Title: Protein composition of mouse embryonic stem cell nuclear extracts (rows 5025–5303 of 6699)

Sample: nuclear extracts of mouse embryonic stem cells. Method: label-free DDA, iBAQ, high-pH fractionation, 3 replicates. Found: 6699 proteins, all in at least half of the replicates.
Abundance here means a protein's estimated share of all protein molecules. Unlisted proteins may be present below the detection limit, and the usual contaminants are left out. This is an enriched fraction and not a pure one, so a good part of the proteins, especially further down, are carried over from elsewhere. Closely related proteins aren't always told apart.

rank	symbol	protein	abundance (ppm)	seen in
5025	Irf3	Interferon regulatory factor 3	2.3	3/3
5026	Osbp	Oxysterol-binding protein 1	2.3	3/3
5027	Pir	Pirin	2.3	3/3
5028	Pole2	DNA polymerase epsilon subunit 2	2.3	3/3
5029	Zfp566	Zinc finger protein 566	2.3	3/3
5030	Vps50	Syndetin	2.3	3/3
5031	Snx15	Sorting nexin-15	2.3	3/3
5032	Spred2	Sprouty-related, EVH1 domain-containing protein 2	2.3	3/3
5033	Nid2	Nidogen-2	2.3	3/3
5034	Heatr5b	HEAT repeat-containing protein 5B	2.3	3/3
5035	Maskbp3	Multiple ankyrin repeats single KH domain binding protein 3	2.3	3/3
5036	Wwtr1	WW domain-containing transcription regulator protein 1	2.3	3/3
5037	Fam83h	Protein FAM83H	2.3	3/3
5038	Myl6b	Myosin light chain 6B	2.3	3/3
5039	Atp6v0a2	V-type proton ATPase 116 kDa subunit a 2	2.3	3/3
5040	Mtmr2	Phosphatidylinositol-3,5-bisphosphate 3-phosphatase MTMR2	2.3	3/3
5041	Dock5	Dedicator of cytokinesis protein 5	2.3	3/3
5042	Ppme1	Protein phosphatase methylesterase 1	2.2	3/3
5043	Diaph2	Protein diaphanous homolog 2	2.2	3/3
5044	Ssbp3	Single-stranded DNA-binding protein 3	2.2	2/3
5045	Tmub2	Transmembrane and ubiquitin-like domain-containing protein 2	2.2	2/3
5046	Rab3gap2	Rab3 GTPase-activating protein non-catalytic subunit	2.2	3/3
5047	Lman2l	VIP36-like protein	2.2	2/3
5048	Rspry1	RING finger and SPRY domain-containing protein 1	2.2	3/3
5049	Lama1	Laminin subunit alpha-1	2.2	3/3
5050	Nol4l	Nucleolar protein 4-like	2.2	3/3
5051	Akirin2	Akirin-2	2.2	2/3
5052	Septin3	Neuronal-specific septin-3	2.2	3/3
5053	Ell2	RNA polymerase II elongation factor ELL2	2.2	3/3
5054	Cop1	E3 ubiquitin-protein ligase COP1	2.2	3/3
5055	Ptk2	Focal adhesion kinase 1	2.2	3/3
5056	Lpgat1	Acyl-CoA:lysophosphatidylglycerol acyltransferase 1	2.2	3/3
5057	Kifc3	Kinesin-like protein KIFC3	2.2	3/3
5058	Ankrd13a	Ankyrin repeat domain-containing protein 13A	2.2	3/3
5059	Sh3gl2	Endophilin-A1	2.2	3/3
5060	Bod1	Biorientation of chromosomes in cell division protein 1	2.2	3/3
5061	Fam3c	Protein FAM3C	2.2	3/3
5062	Gca	Grancalcin	2.2	2/3
5063	Cyrib	CYFIP-related Rac1 interactor B	2.2	3/3
5064	Nectin3	Nectin-3	2.2	3/3
5065	Ube2r2	Ubiquitin-conjugating enzyme E2 R2	2.2	2/3
5066	Pus7	Pseudouridylate synthase 7 homolog	2.2	3/3
5067	Tdrd12	Putative ATP-dependent RNA helicase TDRD12	2.2	3/3
5068	Ldb1	LIM domain-binding protein 1	2.2	2/3
5069	Rara	Retinoic acid receptor alpha	2.2	3/3
5070	Bag5	BAG family molecular chaperone regulator 5	2.2	3/3
5071	Lck	Proto-oncogene tyrosine-protein kinase LCK	2.2	3/3
5072	Nlrp4f	NACHT, LRR and PYD domains-containing protein 4F	2.2	3/3
5073	Fanca	Fanconi anemia group A protein homolog	2.2	3/3
5074	Usp15	Ubiquitin carboxyl-terminal hydrolase 15	2.2	3/3
5075	Pdp2	[Pyruvate dehydrogenase [acetyl-transferring]]-phosphatase 2, mitochondrial	2.2	3/3
5076	Ccdc160	Coiled-coil domain-containing protein 160	2.2	3/3
5077	Zfp1005	Zinc finger protein 1005	2.2	3/3
5078	Cip2a	Protein CIP2A	2.2	3/3
5079	Smurf2	E3 ubiquitin-protein ligase SMURF2	2.2	3/3
5080	Zhx1	Zinc fingers and homeoboxes protein 1	2.2	3/3
5081	Ppp3cb	Serine/threonine-protein phosphatase 2B catalytic subunit beta isoform	2.2	3/3
5082	B4galt7	Beta-1,4-galactosyltransferase 7	2.2	3/3
5083	Rai1	Retinoic acid-induced protein 1	2.2	3/3
5084	Trmt6	tRNA (adenine(58)-N(1))-methyltransferase non-catalytic subunit TRM6	2.2	3/3
5085	Extl2	Exostosin-like 2	2.2	2/3
5086	Vps51	Vacuolar protein sorting-associated protein 51 homolog	2.2	3/3
5087	Stk16	Serine/threonine-protein kinase 16	2.1	2/3
5088	Rab22a	Ras-related protein Rab-22A	2.1	3/3
5089	Ggh	Gamma-glutamyl hydrolase	2.1	2/3
5090	Phldb1	Pleckstrin homology-like domain family B member 1	2.1	3/3
5091	Sumf1	Formylglycine-generating enzyme	2.1	3/3
5092	Qsox2	Sulfhydryl oxidase 2	2.1	3/3
5093	Herc2	E3 ubiquitin-protein ligase HERC2	2.1	3/3
5094	B3gnt7	UDP-GlcNAc:betaGal beta-1,3-N-acetylglucosaminyltransferase 7	2.1	2/3
5095	Rad17	Cell cycle checkpoint protein RAD17	2.1	3/3
5096	Sptlc2	Serine palmitoyltransferase 2	2.1	3/3
5097	Kif16b	Kinesin-like protein KIF16B	2.1	3/3
5098	Naif1	Nuclear apoptosis-inducing factor 1	2.1	2/3
5099	Snx6	Sorting nexin-6	2.1	3/3
5100	Nxf3	Tip-associated protein	2.1	3/3
5101	Kmt5a	N-lysine methyltransferase KMT5A	2.1	3/3
5102	Hsf2	Heat shock factor protein 2	2.1	2/3
5103	Lzts2	Leucine zipper putative tumor suppressor 2	2.1	3/3
5104	Foxi3/Foxi2/Foxi1	Forkhead box protein I3	2.1	3/3
5105	Tle4/Tle1	Transducin-like enhancer protein 4	2.1	3/3
5106	Fancl	E3 ubiquitin-protein ligase FANCL	2.1	3/3
5107	Zfp60	Zinc finger protein 60	2.1	3/3
5108	Tsen34	tRNA-splicing endonuclease subunit Sen34	2.1	3/3
5109	Dennd2a	DENN domain-containing protein 2A	2.1	3/3
5110	Setdb2	Histone-lysine N-methyltransferase SETDB2	2.1	3/3
5111	Mterf1a/Mterf1b	Transcription termination factor 1a, mitochondrial	2.1	2/3
5112	Tcf4	Transcription factor 4	2.1	3/3
5113	Pdrg1	p53 and DNA damage-regulated protein 1	2.1	3/3
5114	Eri3	ERI1 exoribonuclease 3	2.1	3/3
5115	Lgr4	Leucine-rich repeat-containing G-protein coupled receptor 4	2.1	3/3
5116	Tbc1d17	TBC1 domain family member 17	2.1	3/3
5117	Zbtb34	Zinc finger and BTB domain containing 34	2.1	3/3
5118	Ube2z	Ubiquitin-conjugating enzyme E2 Z	2.1	3/3
5119	Pxn	Paxillin	2.1	3/3
5120	Pot1b	Protection of telomeres protein 1	2.1	3/3
5121	Tbck	TBC domain-containing protein kinase-like protein	2.1	3/3
5122	Creld2	Protein disulfide isomerase Creld2	2.1	3/3
5123	Fgd4	FYVE, RhoGEF and PH domain-containing protein 4	2.1	3/3
5124	Cdc14b	Dual specificity protein phosphatase CDC14B	2.1	3/3
5125	Mapk14	Mitogen-activated protein kinase 14	2.1	3/3
5126	Psap	Prosaposin	2.1	3/3
5127	Commd7	COMM domain-containing protein 7	2.1	3/3
5128	Clk2	Dual specificity protein kinase CLK2	2.1	3/3
5129	Slf1	SMC5-SMC6 complex localization factor protein 1	2	3/3
5130	Zdhhc18	Palmitoyltransferase ZDHHC18	2	3/3
5131	Snx9	Sorting nexin-9	2	3/3
5132	Q8K039	Uncharacterized protein KIAA1143 homolog	2	3/3
5133	Dclk2	Serine/threonine-protein kinase DCLK2	2	3/3
5134	Dlg5	Disks large homolog 5	2	3/3
5135	Ift122	Intraflagellar transport protein 122 homolog	2	2/3
5136	Micu1	Calcium uptake protein 1, mitochondrial	2	3/3
5137	Taco1	Translational activator of cytochrome c oxidase 1	2	3/3
5138	Farp1	FERM, ARHGEF and pleckstrin domain-containing protein 1	2	3/3
5139	Prkdc	DNA-dependent protein kinase catalytic subunit	2	3/3
5140	Slc9a1	Sodium/hydrogen exchanger 1	2	2/3
5141	Itpa	Inosine triphosphate pyrophosphatase	2	3/3
5142	Rmnd5a	E3 ubiquitin-protein ligase RMND5A	2	3/3
5143	Rcn3	Reticulocalbin-3	2	3/3
5144	Znf431	Zinc finger protein 431	2	3/3
5145	Spag9	C-Jun-amino-terminal kinase-interacting protein 4	2	3/3
5146	Znf271	Zinc finger protein 271	2	3/3
5147	Zfp990	Zinc finger protein 990	2	3/3
5148	Uap1l1	UDP-N-acetylhexosamine pyrophosphorylase-like protein 1	2	3/3
5149	Dnajc16	DnaJ homolog subfamily C member 16	2	3/3
5150	Ulk1	Serine/threonine-protein kinase ULK1	2	3/3
5151	Gsn	Gelsolin	2	3/3
5152	Ncbp2as2	Ncbp2 antisense 2 (head to head)	2	2/3
5153	Tbc1d23	TBC1 domain family member 23	2	3/3
5154	Galnt7	N-acetylgalactosaminyltransferase 7	2	3/3
5155	Abcb1b/Abcb1a	ATP-dependent translocase ABCB1	2	3/3
5156	S100a13	Protein S100-A13	2	2/3
5157	Zbtb7a	Zinc finger and BTB domain-containing protein 7A	2	3/3
5158	Them6	Protein THEM6	2	2/3
5159	Ppa2	Inorganic pyrophosphatase 2, mitochondrial	2	3/3
5160	Krit1	Krev interaction trapped protein 1	2	3/3
5161	Shq1	Protein SHQ1 homolog	2	3/3
5162	Myo1d	Unconventional myosin-Id	2	3/3
5163	Steap1	STEAP1 protein	2	3/3
5164	Rhox9	Homeobox protein GPBOX	2	3/3
5165	Aplp2	Amyloid beta precursor like protein 2	2	3/3
5166	Itfg1	T-cell immunomodulatory protein	2	3/3
5167	Vps4a	Vacuolar protein sorting-associated protein 4A	1.9	3/3
5168	Cinp	Cyclin-dependent kinase 2-interacting protein	1.9	3/3
5169	Mib1	E3 ubiquitin-protein ligase MIB1	1.9	3/3
5170	Atg3	Ubiquitin-like-conjugating enzyme ATG3	1.9	2/3
5171	Pdlim4	PDZ and LIM domain protein 4	1.9	3/3
5172	Clcn7	H(+)/Cl(-) exchange transporter 7	1.9	3/3
5173	Dock11	Dedicator of cytokinesis protein 11	1.9	3/3
5174	Zfp407	Zinc finger protein 407	1.9	3/3
5175	Xrcc4	DNA repair protein XRCC4	1.9	3/3
5176	Kif15	Kinesin-like protein KIF15	1.9	3/3
5177	Ovol2	Transcription factor Ovo-like 2	1.9	3/3
5178	Mbtps1	Membrane-bound transcription factor site-1 protease	1.9	3/3
5179	Fam91a1	Protein FAM91A1	1.9	3/3
5180	Trmt1	tRNA (guanine(26)-N(2))-dimethyltransferase	1.9	3/3
5181	Kif13b	Kinesin-like protein	1.9	3/3
5182	Xaf1	XIAP-associated factor 1	1.9	2/3
5183	Ston2	Stonin-2	1.9	3/3
5184	Actr3b	Actin-related protein 3B	1.9	3/3
5185	Cox18	Cytochrome c oxidase assembly protein COX18, mitochondrial	1.9	2/3
5186	Cdt1	DNA replication factor Cdt1	1.9	3/3
5187	Sppl3	Signal peptide peptidase-like 3	1.9	2/3
5188	Plcg2	1-phosphatidylinositol 4,5-bisphosphate phosphodiesterase gamma-2	1.9	3/3
5189	Cul4a	Cullin-4A	1.9	3/3
5190	Cnpy3	Protein canopy homolog 3	1.9	2/3
5191	Slc25a31	ADP/ATP translocase 4	1.9	3/3
5192	Aftph	Aftiphilin	1.9	3/3
5193	Wee1	Wee1-like protein kinase	1.9	3/3
5194	Gpd1l	Glycerol-3-phosphate dehydrogenase 1-like protein	1.9	2/3
5195	Gprasp2	G-protein coupled receptor-associated sorting protein 2	1.9	3/3
5196	Zfp266	Zinc finger protein 266	1.9	3/3
5197	Gm35315	Predicted gene, 35315	1.9	3/3
5198	Ate1	Arginyl-tRNA--protein transferase 1	1.9	3/3
5199	Psme2	Proteasome activator complex subunit 2	1.9	3/3
5200	Cpt1a	Carnitine O-palmitoyltransferase 1, liver isoform	1.9	3/3
5201	Pnp	Purine nucleoside phosphorylase	1.9	2/3
5202	Wdr6	tRNA (34-2'-O)-methyltransferase regulator WDR6	1.9	3/3
5203	Cc2d2a	Coiled-coil and C2 domain-containing protein 2A	1.9	3/3
5204	Sfxn3	Sideroflexin-3	1.9	3/3
5205	Agpat3	1-acyl-sn-glycerol-3-phosphate acyltransferase gamma	1.9	3/3
5206	Zfp941	Zinc finger protein 941	1.9	3/3
5207	1700009N14Rik	GTP-binding nuclear protein Ran	1.8	3/3
5208	Ogg1	N-glycosylase/DNA lyase	1.8	2/3
5209	Myg1	MYG1 exonuclease	1.8	3/3
5210	Znf330	Zinc finger protein 330	1.8	2/3
5211	Cpt2	Carnitine O-palmitoyltransferase 2, mitochondrial	1.8	3/3
5212	Wdr37	WD repeat-containing protein 37	1.8	3/3
5213	Efhd2	EF-hand domain-containing protein D2	1.8	3/3
5214	Fam114a2	Protein FAM114A2	1.8	3/3
5215	Clcn3	H(+)/Cl(-) exchange transporter 3	1.8	3/3
5216	Zfp111	Zfp111 protein	1.8	3/3
5217	Sipa1l2	Signal-induced proliferation-associated 1-like protein 2	1.8	3/3
5218	Znf569	Zinc finger protein 569	1.8	3/3
5219	Ferry3	FERRY endosomal RAB5 effector complex subunit 3	1.8	3/3
5220	Znf507	Zinc finger protein 507	1.8	3/3
5221	Iqsec1	IQ motif and SEC7 domain-containing protein 1	1.8	3/3
5222	B4galnt3	Beta-1,4-N-acetylgalactosaminyltransferase 3	1.8	3/3
5223	Nfe2l2	Nuclear factor erythroid 2-related factor 2	1.8	3/3
5224	Adam19	Disintegrin and metalloproteinase domain-containing protein 19	1.8	3/3
5225	Marf1	Meiosis regulator and mRNA stability factor 1	1.8	3/3
5226	Brf1	Transcription factor IIIB 90 kDa subunit	1.8	3/3
5227	Trim32	E3 ubiquitin-protein ligase TRIM32	1.8	3/3
5228	Ephb3/Ephb1	Ephrin type-B receptor 3	1.8	3/3
5229	Tor1aip2	Torsin-1A-interacting protein 2	1.8	2/3
5230	Ephx1	Epoxide hydrolase 1	1.8	2/3
5231	Mtap	S-methyl-5'-thioadenosine phosphorylase	1.8	3/3
5232	Hmgcl	Hydroxymethylglutaryl-CoA lyase, mitochondrial	1.8	3/3
5233	Slc38a9	Neutral amino acid transporter 9	1.8	3/3
5234	Chmp7	Charged multivesicular body protein 7	1.8	3/3
5235	Zfp985	Zinc finger protein 985	1.8	3/3
5236	Jam3	Junctional adhesion molecule C	1.8	3/3
5237	Ube3a	Ubiquitin-protein ligase E3A	1.8	3/3
5238	Cramp1	Protein cramped-like	1.8	3/3
5239	Vangl1	Vang-like protein 1	1.8	3/3
5240	Amot	Angiomotin	1.8	3/3
5241	Iap	IgE-binding protein	1.8	3/3
5242	Dusp9	Dual specificity protein phosphatase	1.8	2/3
5243	Znf250	Zinc finger protein 250	1.8	3/3
5244	Ssna1	Microtubule nucleation factor SSNA1	1.8	2/3
5245	Prdx4	Peroxiredoxin-4	1.8	3/3
5246	Znf821	Zinc finger protein 821	1.8	3/3
5247	Zfp715	Zinc finger protein 715	1.8	3/3
5248	Ift81	Intraflagellar transport protein 81 homolog	1.8	3/3
5249	Lrrfip1	Leucine-rich repeat flightless-interacting protein 1	1.8	3/3
5250	Axin1	Axin-1	1.8	3/3
5251	Elk1	ETS domain-containing protein Elk-1	1.8	3/3
5252	Scamp1	Secretory carrier-associated membrane protein 1	1.8	2/3
5253	Lcmt1	Leucine carboxyl methyltransferase 1	1.7	3/3
5254	Mex3d	RNA-binding protein MEX3D	1.7	2/3
5255	Pdcl	Phosducin-like protein	1.7	3/3
5256	Pex1	Peroxisomal ATPase PEX1	1.7	3/3
5257	Wwox	WW domain-containing oxidoreductase	1.7	3/3
5258	Ckmt1	Creatine kinase U-type, mitochondrial	1.7	3/3
5259	Ndufaf7	Protein arginine methyltransferase NDUFAF7, mitochondrial	1.7	3/3
5260	Fam8a1	Family with sequence similarity 8, member A1	1.7	2/3
5261	Golph3l	Golgi phosphoprotein 3-like	1.7	3/3
5262	Pars2	Probable proline--tRNA ligase, mitochondrial	1.7	3/3
5263	Ccdc92	Coiled-coil domain-containing protein 92	1.7	3/3
5264	Pramel30	PRAME like 30	1.7	3/3
5265	Wasf3	Actin-binding protein WASF3	1.7	3/3
5266	Pls1	Plastin-1	1.7	3/3
5267	Fastkd1	FAST kinase domain-containing protein 1, mitochondrial	1.7	3/3
5268	Nectin1	Nectin-1	1.7	2/3
5269	Nln	Neurolysin, mitochondrial	1.7	3/3
5270	Dph2	2-(3-amino-3-carboxypropyl)histidine synthase subunit 2	1.7	3/3
5271	Recql4	ATP-dependent DNA helicase Q4	1.7	3/3
5272	Stim2	Stromal interaction molecule 2	1.7	3/3
5273	Sdf4	45 kDa calcium-binding protein	1.7	3/3
5274	Ppp5c	Serine/threonine-protein phosphatase 5	1.7	3/3
5275	Lin52	Protein lin-52 homolog	1.7	2/3
5276	Hsdl2	Hydroxysteroid dehydrogenase-like protein 2	1.7	3/3
5277	Mif4gd	MIF4G domain-containing protein	1.7	3/3
5278	Itpr1	Inositol 1,4,5-trisphosphate-gated calcium channel ITPR1	1.7	3/3
5279	Slc25a32	Solute carrier family 25 member 32	1.7	3/3
5280	Erbin	Erbin	1.7	3/3
5281	Otud7b	OTU domain-containing protein 7B	1.7	3/3
5282	Kidins220	Kinase D-interacting substrate of 220 kDa	1.7	3/3
5283	Nedd4l	E3 ubiquitin-protein ligase NEDD4-like	1.7	3/3
5284	Rnf7	RING-box protein 2	1.7	3/3
5285	Fam20b	Glycosaminoglycan xylosylkinase	1.7	3/3
5286	Mmgt2	Membrane magnesium transporter 2	1.7	2/3
5287	Kazn	Kazrin	1.7	3/3
5288	Ccsap	Centriole, cilia and spindle-associated protein	1.7	3/3
5289	Scfd2	Sec1 family domain-containing protein 2	1.7	2/3
5290	Rufy1	RUN and FYVE domain-containing protein 1	1.7	3/3
5291	Fdft1	Squalene synthase	1.6	3/3
5292	Aff1	AF4/FMR2 family member 1	1.6	3/3
5293	Atp11c	Phospholipid-transporting ATPase 11C	1.6	3/3
5294	Plscr3	Phospholipid scramblase 3	1.6	2/3
5295	Usp4	Ubiquitin carboxyl-terminal hydrolase 4	1.6	3/3
5296	Ttc4	Tetratricopeptide repeat protein 4	1.6	2/3
5297	Dcaf8	DDB1- and CUL4-associated factor 8	1.6	3/3
5298	Zbtb1	Zinc finger and BTB domain-containing protein 1	1.6	3/3
5299	Zfp119b	Zinc finger protein 119b	1.6	3/3
5300	Atg13	Autophagy-related protein 13	1.6	2/3
5301	Tmem177	Transmembrane protein 177	1.6	2/3
5302	Pus10	tRNA pseudouridine synthase Pus10	1.6	3/3
5303	Zfp37	Zinc finger protein 37	1.6	3/3